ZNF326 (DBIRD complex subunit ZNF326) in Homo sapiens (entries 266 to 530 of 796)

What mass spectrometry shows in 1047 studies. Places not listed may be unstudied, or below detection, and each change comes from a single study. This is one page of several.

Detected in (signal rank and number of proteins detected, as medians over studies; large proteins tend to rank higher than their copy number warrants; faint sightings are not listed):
  pluripotent stem cell-derived neurons	#1400 of 4100 (1 study)
  Ewing sarcoma xenograft tumors (Homo sapiens with Mus musculus)	#1700 of 5600 (1 study)
  cortical organoids	#1600 of 4900 (4 studies, 1500 to 2800)
  coronary artery endothelial cells	#1600 of 4700 (3 studies, 1400 to 3300)
  peripheral blood leukocytes	#1500 of 4100 (1 study)
  MV4-11 cells	#1800 of 6300 (6 studies, 1100 to 2600)
  A549-hACE2 cells (Homo sapiens with Severe acute respiratory syndrome coronavirus 2)	#1900 of 6700 (1 study)
  EBC-1 cells	#1600 of 5000 (2 studies, 1500 to 1700)
  BJ-5ta cells	#1800 of 6400 (1 study)
  ventricular zone	#1200 of 2600 (1 study)
  MFM223 and MDA-MB-231 cells	#1900 of 6900 (1 study)
  BLM cells	#2000 of 7700 (1 study)
  lung endothelial cells	#2100 of 8500 (1 study)
  SD-1 cells	#1800 of 5700 (1 study)
  WM239A cells	#2000 of 7200 (1 study)
  lung tumor	#1900 of 6800 (2 studies, 1200 to 2700)
  SUP-T1 cells	#1200 of 2700 (2 studies, 1000 to 1400)
  A549-hACE2 cells	#1900 of 6700 (1 study)
  A375R cells	#1800 of 5600 (1 study)
  iPS cells	#1500 of 3800 (4 studies, 1100 to 1700)
  kidney endothelial cells	#2200 of 8500 (1 study)
  CHME3 cells	#1500 of 3800 (1 study)
  U251 cells	#1800 of 5400 (3 studies, 1700 to 2200)
  lung adenocarcinoma cells	#2000 of 7100 (2 studies, 540 to 3500)
  skin fibroblasts	#1600 of 4400 (7 studies, 1100 to 2600)
  HBLAK cells	#1200 of 2400 (1 study)
  HBEC3-KT cells	#1600 of 4600 (1 study)
  U2OS cells	#1700 of 5000 (19 studies, middle half 1200 to 1900)
  SK-HEP-1 cells	#1400 of 3600 (1 study)
  HFFF2 cells	#2000 of 6700 (1 study)
  MDA-MB-468 cells	#1900 of 6200 (4 studies, 1200 to 3000)
  pancreatic stellate cells	#1600 of 4200 (1 study)
  LGG275 astrocytoma cells	#1800 of 5300 (1 study)
  HepAD38 cells	#1600 of 4400 (1 study)
  mobilized peripheral blood CD34+ cells	#2200 of 8300 (1 study)
  HepG2 cells	#1900 of 6000 (20 studies, middle half 1400 to 2300)
  SK-OV-3 cells	#1500 of 3900 (5 studies, 710 to 2100)
  H460 cells	#1700 of 4800 (2 studies)
  PC-3 cells	#2000 of 6400 (9 studies, middle half 1700 to 2100)
  2102Ep cells	#1400 of 3200 (1 study)
  OCI-AML3 cells	#1600 of 4300 (3 studies, 1200 to 2000)
  liver endothelial cells	#2300 of 8400 (1 study)
  TEX cells	#2000 of 6800 (1 study)
  Ishikawa cells	#1800 of 5400 (2 studies, 1500 to 2100)
  MAST109 cells	#2300 of 8700 (1 study)
  cardiac endothelial cells	#2300 of 8400 (1 study)
  iPSC-derived neurons	#2000 of 6800 (6 studies, 1100 to 2700)
  Caco-2 cells (Homo sapiens with Severe acute respiratory syndrome coronavirus 2)	#1800 of 5100 (4 studies, 1400 to 2100)
  OCI-AML5 cells	#1900 of 5900 (1 study)
  Calu-3 cells	#2100 of 7400 (2 studies, 1600 to 2700)
  telencephalic organoids	#1900 of 5900 (1 study)
  keratinocytes	#1600 of 4200 (3 studies, 1500 to 2100)
  Huh7 xenograft tumor (Homo sapiens with Mus musculus)	#1700 of 4400 (1 study)
  U-87 MG cells	#2200 of 7900 (2 studies, 1900 to 2500)
  cultured cancer cells	#2300 of 8300 (1 study)
  LS174T cells	#1700 of 4700 (2 studies, 1400 to 2000)
  mesangial cells	#2100 of 6800 (1 study)
  SUIT-2 cells	#1200 of 2300 (2 studies, 1100 to 1300)
  pancreas	#2000 of 6200 (3 studies, 1700 to 2100)
  diffuse intrinsic pontine glioma cells	#1300 of 2600 (1 study)
  LPS141 cells	#2000 of 6600 (1 study)
  differentiated neurons	#1400 of 3200 (1 study)
  pancreatic duct-like organoids	#1800 of 5200 (2 studies, 1600 to 2000)
  SUM159PT cells	#1900 of 5600 (6 studies, 690 to 2200)
  dentate gyrus	#1800 of 4900 (1 study)
  HEL cells	#1900 of 5500 (1 study)
  HaCaT cells (Homo sapiens with Human alphaherpesvirus 1)	#1900 of 5800 (1 study)
  COR-L24 cells	#2300 of 8500 (1 study)
  hTERT RPE-1 cells	#2200 of 7800 (2 studies, 2000 to 2500)
  leukemic stem/progenitor cells	#2200 of 7800 (1 study)
  SNU-C5 cells (Homo sapiens with Escherichia coli)	#2400 of 9100 (1 study)
  breast	#2000 of 5900 (1 study)
  OV81.2 cells	#2200 of 7200 (1 study)
  HCT116 cells	#1900 of 5600 (30 studies, middle half 1400 to 2200)
  HPDE cells	#1300 of 2500 (1 study)
  SNU-C5 cells	#2300 of 8000 (1 study)
  Mast97 cells	#2400 of 8700 (1 study)
  cholangiocytes	#2200 of 7500 (1 study)
  CD34+ bone marrow cells	#1700 of 4100 (1 study)
  RPTEC/TERT1 cells	#1500 of 3300 (2 studies, 1100 to 1900)
  BT-549 cells	#2000 of 5900 (4 studies, 1300 to 2300)
  pheochromocytoma cells	#1600 of 3600 (1 study)
  Hs 766T cells	#1300 of 2400 (2 studies, 1200 to 1300)
  colon cancer cells	#2000 of 6100 (1 study)
  HPAC cells	#1300 of 2400 (3 studies, 1000 to 1400)
  fibroblasts	#2000 of 5700 (6 studies, 1200 to 3000)
  BT40 cells	#1800 of 4600 (1 study)
  kidney tubular epithelial cells	#2500 of 9200 (1 study)
  451Lu cells	#1700 of 4000 (1 study)
  K029A cells	#2100 of 6600 (1 study)
  LN-229 cells	#1400 of 2900 (1 study)
  HGEK-16 gingival keratinocytes (Homo sapiens with Aggregatibacter actinomycetemcomitans)	#1500 of 3300 (1 study)
  Caki-1 cells	#1400 of 2800 (2 studies, 1200 to 1500)
  Burkitt lymphoma tumor	#1800 of 4900 (1 study)
  T2 cells	#1800 of 4700 (1 study)
  iPSC-derived astrocytes	#2200 of 6800 (4 studies, 1700 to 3600)
  AsPC-1 cells	#1700 of 4000 (3 studies, 1400 to 2400)
  HFFF-TERT fibroblasts (Homo sapiens with Human betaherpesvirus 5)	#2200 of 7000 (2 studies, 1300 to 3200)
  hematopoietic stem cells	#1600 of 3500 (1 study)
  granulosa cells	#1800 of 4600 (3 studies, 1700 to 2500)
  JeKo-1 cells	#2000 of 5500 (1 study)
  A549 cells (Homo sapiens with Simian adenovirus Y25 with Severe acute respiratory syndrome coronavirus 2)	#2100 of 6400 (1 study)
  NCI-H1650 cells	#1600 of 3300 (1 study)
  iPSC-derived myoblasts	#2000 of 5700 (1 study)
  glioblastoma cells	#2200 of 6400 (5 studies, 1500 to 4000)
  iPSC-derived cardiomyocyte differentiation culture	#1800 of 4400 (1 study)
  H441 cells	#2300 of 7600 (3 studies, 1600 to 2700)
  HGEK-16 gingival keratinocytes	#1500 of 3100 (1 study)
  BT12 cells	#1300 of 2400 (1 study)
  AML blasts	#2100 of 5800 (2 studies, 1600 to 2500)
  articular chondrocytes	#2300 of 7200 (1 study)
  CD8+ CAR-T cells	#2200 of 6400 (1 study)
  NCI-H1975 cells	#2000 of 5500 (2 studies, 1600 to 2500)
  Calu-3 cells (Homo sapiens with Severe acute respiratory syndrome coronavirus 2)	#2300 of 7400 (4 studies, 1900 to 2700)
  N/TERT keratinocytes	#1900 of 4700 (1 study)
  pancreatic islets	#2000 of 5200 (2 studies, 1900 to 2100)
  CuFi-5 cells	#1700 of 3700 (1 study)
  Hep3B2.1-7 cells	#2200 of 6600 (1 study)
  retinal pigment epithelium	#2300 of 7100 (1 study)
  frontal lobe	#1500 of 3000 (1 study)
  glioblastoma primary cells	#1600 of 3200 (1 study)
  KURAMOCHI cells	#2000 of 5100 (1 study)
  ECRF24 cells	#1600 of 3300 (1 study)
  colorectal adenoma	#2000 of 5200 (2 studies)
  endothelial colony forming cells	#2500 of 8300 (1 study)
  NT2-D1 cells	#1900 of 4800 (1 study)
  blood outgrowth endothelial cells	#2500 of 8300 (1 study)
  NCI-H292 cells	#2200 of 6000 (1 study)
  OVCAR-8 cells	#2200 of 6000 (3 studies, 1100 to 2600)
  renal proximal tubular epithelial cells (Homo sapiens with BK polyomavirus)	#2400 of 7500 (1 study)
  brain microvascular endothelial cells	#2000 of 4900 (5 studies, 1500 to 2300)
  esophagus	#2200 of 5800 (3 studies, 1900 to 3200)
  umbilical vein endothelial cells	#2100 of 5600 (4 studies, 1500 to 2800)
  AMO-1 cells	#1800 of 3900 (2 studies, 1100 to 2500)
  trophoblast stem cells	#2000 of 5200 (2 studies, 1200 to 2900)
  bladder cancer cell lines	#2000 of 4900 (1 study)
  ChiPS4 cells	#1800 of 3900 (1 study)
  BT-474 cells	#2200 of 5800 (4 studies, 2000 to 4100)
  foreskin fibroblasts	#2000 of 5100 (2 studies, 1900 to 2200)
  RCC4 cells	#2300 of 6300 (1 study)
  midbrain organoids	#1900 of 4400 (2 studies, 1200 to 2600)
  exocrine pancreas	#2200 of 5800 (2 studies, 2000 to 2400)
  breast tumor	#2000 of 4900 (3 studies, 1300 to 3800)
  SK-MEL-2 cells	#2300 of 6600 (1 study)
  TT cells	#2600 of 8100 (1 study)
  GP2d cells	#2300 of 6200 (1 study)
  renal proximal tubular epithelial cells	#2500 of 7500 (1 study)
  olfactory neuroepithelial cells	#1600 of 2900 (1 study)
  bronchial epithelial cells	#2000 of 4600 (2 studies, 1400 to 2500)
  MKN cells	#1400 of 2200 (1 study)
  liver sinusoidal endothelial cells	#2400 of 6800 (1 study)
  mesenchymal stem cells	#2000 of 4800 (4 studies, 1600 to 2700)
  monocytes	#1800 of 3900 (1 study)
  imBMEP-A cells	#1700 of 3500 (1 study)
  RPE1 cells	#2000 of 4600 (3 studies, 1900 to 2500)
  AC16 cells	#2400 of 6500 (2 studies, 1500 to 3200)
  Panc-1 cells	#2300 of 6200 (6 studies, 1300 to 3100)
  DKFZ-BT66 cells	#2200 of 5700 (1 study)
  bone marrow leukemic blasts	#1400 of 2200 (1 study)
  MDA-MB-231 cells	#2000 of 4700 (34 studies, middle half 1400 to 2500)
  organotypic epidermis	#2400 of 6700 (1 study)
  THP-1 cells (Homo sapiens with Semliki Forest virus)	#2100 of 4900 (1 study)
  cardiac organoids	#2200 of 5200 (2 studies, 2000 to 2300)
  MKL-1 cells (Homo sapiens with Merkel cell polyomavirus)	#1900 of 3900 (1 study)
  HFF-1 cells (Homo sapiens with Human betaherpesvirus 5)	#2100 of 5100 (1 study)
  low-grade serous ovarian cancer cells	#1700 of 3400 (1 study)
  Huh1 cells	#2300 of 5900 (2 studies, 2000 to 2500)
  HFF-1 cells	#2000 of 4700 (4 studies, 1800 to 2500)
  HPAF-II cells	#1800 of 3800 (2 studies, 1500 to 2200)
  ovarian tumor	#2600 of 7300 (3 studies, 1800 to 5300)
  choroid plexus organoids	#2400 of 6300 (1 study)
  osteoblasts	#2500 of 7100 (1 study)
  melanoma tumor	#1600 of 2700 (1 study)
  iPSC-derived microglia	#2500 of 6700 (2 studies, 1900 to 3100)
  HUVEC	#2500 of 6500 (5 studies, 1900 to 4200)
  urothelial cells	#2600 of 7500 (1 study)
  Capan-2 cells	#1500 of 2400 (3 studies, 1200 to 1800)
  OPM-2 cells	#2800 of 8100 (1 study)
  astrocytes	#1900 of 4000 (3 studies, 1400 to 2200)
  dermal lymphatic endothelial cells	#2100 of 4600 (1 study)
  hepatic stellate cells	#2500 of 6400 (1 study)
  786-O cells	#1400 of 2200 (1 study)
  mammary epithelial and breast cancer cell lines	#2000 of 4300 (1 study)
  A-498 cells	#2300 of 5300 (2 studies, 2200 to 2300)
  ReN-derived astrocytes	#1500 of 2300 (1 study)
  neuroepithelial stem cells	#1800 of 3200 (1 study)
  luminal progenitor cells	#2400 of 5800 (1 study)
  cortical neurons	#1400 of 2200 (1 study)
  iPSC-derived midbrain progenitor cells	#2500 of 6700 (1 study)
  MCF10A cells	#2600 of 6800 (6 studies, 1300 to 3500)
  CFPAC-1 cells	#1500 of 2300 (1 study)
  spleen	#1800 of 3200 (1 study)
  1BR3-hTERT cells	#2700 of 7400 (1 study)
  tonsil	#2200 of 5000 (1 study)
  H4 cells	#2300 of 5100 (1 study)
  RPMI-8226 cells	#2500 of 6200 (2 studies, 1900 to 3000)
  Huh-7 Lunet cells	#1600 of 2700 (1 study)
  H226 cells	#1800 of 3100 (1 study)
  AML cells	#2400 of 5800 (4 studies, 2000 to 2800)
  ES-2 cells	#2200 of 4800 (1 study)
  H1299 cells	#2700 of 7300 (3 studies, 2300 to 4700)
  LNCaP cells	#2500 of 6000 (7 studies, 1100 to 3300)
  HGEK-16 gingival keratinocytes (Homo sapiens with Aggregatibacter aphrophilus)	#1800 of 3300 (1 study)
  ARPE-19 cells	#2600 of 6600 (2 studies, 2000 to 3200)
  urothelial cells (Homo sapiens with BK polyomavirus)	#2800 of 7500 (1 study)
  HGEK-16 gingival keratinocytes (Homo sapiens with Aggregatibacter aphrophilus with Aggregatibacter actinomycetemcomitans)	#1800 of 3300 (1 study)
  SNU-387 cells	#2600 of 6300 (2 studies, 2300 to 2800)
  MCF-7 cells	#2500 of 5900 (21 studies, middle half 1900 to 3100)
  SNU-423 cells	#2600 of 6600 (1 study)
  ascending colon	#1500 of 2300 (1 study)
  A549-ACE2 cells (Homo sapiens with Severe acute respiratory syndrome-related coronavirus)	#2400 of 5700 (1 study)
  jejunal enterocytes	#2500 of 6200 (1 study)
  THP-1 cells	#2300 of 5000 (16 studies, middle half 1600 to 2500)
  cardiac microtissue	#1900 of 3300 (1 study)
  coronary artery smooth muscle cells	#2000 of 3700 (2 studies)
  fibroblastic foci	#1700 of 2700 (1 study)
  blastocyst	#2500 of 5800 (1 study)
  143B cells	#2200 of 4500 (1 study)
  OMM2.5 cells	#1900 of 3400 (1 study)
  T cells	#2300 of 5100 (3 studies, 1500 to 3200)
  iPSC-derived macrophages	#2800 of 7200 (2 studies)
  T24 cells	#2200 of 4400 (4 studies, 480 to 3400)
  bronchial epithelial cells (Homo sapiens with Severe acute respiratory syndrome coronavirus 2)	#2400 of 5400 (1 study)
  OCI cells	#1800 of 2900 (1 study)
  podocytes	#1800 of 2900 (1 study)
  iPSC-derived neuronal cells	#2900 of 7600 (1 study)
  MM.1S cells	#2500 of 5900 (7 studies, 1700 to 3700)
  CHLA-266 cells	#1700 of 2700 (1 study)
  oral squamous cell carcinoma	#2200 of 4600 (1 study)
  LN-18 cells	#1600 of 2300 (1 study)
  AGS cells	#2400 of 5300 (3 studies, 2000 to 2800)
  endothelial cells	#2200 of 4300 (1 study)
  DU145 cells	#2600 of 6200 (2 studies, 2500 to 2800)
  dermal microvascular endothelial cells	#2700 of 6700 (2 studies, 2000 to 3500)
  colorectal cancer organoids	#2600 of 6200 (3 studies, 1100 to 2800)
  hippocampal graft (Homo sapiens with Mus musculus)	#2900 of 7600 (1 study)
  NIH:OVCAR-3 cells	#2400 of 4900 (1 study)
  jejunal enteroids	#2800 of 6700 (1 study)
  MDA-MB-231-LM2 cells	#2500 of 5600 (1 study)
  Caco-2 cells	#2600 of 6000 (4 studies, 1500 to 4800)
  A549 cells (Homo sapiens with Influenza B virus)	#2500 of 5300 (1 study)
  KM12L4a cells	#2500 of 5600 (1 study)
  fibroblasts (Homo sapiens with Murine respirovirus)	#2900 of 7300 (1 study)
  colon mucosa	#2400 of 4900 (1 study)
  myotubes	#2100 of 3700 (2 studies, 1300 to 2800)
  brain organoids (Homo sapiens with Oropouche virus)	#2500 of 5200 (1 study)
  teratoma	#2000 of 3400 (1 study)
  HFF-1 cells (Homo sapiens with Monkeypox virus)	#1900 of 3000 (1 study)
  kidney cortex	#2700 of 6200 (1 study)
  exocrine pancreas parenchyma	#2600 of 5900 (1 study)
  SK-N-BE(2) cells	#2800 of 6600 (2 studies, 930 to 4700)
  QH cells	#2100 of 3500 (1 study)
  MRC-5 cells	#2400 of 4700 (2 studies, 1600 to 3200)
  internal thoracic artery endothelial cells	#1900 of 3000 (1 study)
  MEL202 R625G-DEG cells	#3100 of 7900 (1 study)
  bronchial epithelial cells (Homo sapiens with Severe acute respiratory syndrome-related coronavirus)	#2600 of 5400 (1 study)
  pericytes (Homo sapiens with Human immunodeficiency virus 1 with Severe acute respiratory syndrome coronavirus 2)	#2800 of 6500 (1 study)
  pericytes	#2800 of 6500 (1 study)
  enteroids	#2800 of 6300 (1 study)
  kidney	#2600 of 5400 (2 studies, 2200 to 3000)
  MUTZ-3 cells	#2300 of 4200 (1 study)
  dental pulp stem cells	#2300 of 4400 (1 study)
  bone marrow stromal stem cells	#2100 of 3700 (1 study)
  NCI-H2030 cells	#2700 of 5600 (2 studies, 2400 to 3000)
  fibroblasts (Homo sapiens with human cytomegalovirus)	#2900 of 6600 (1 study)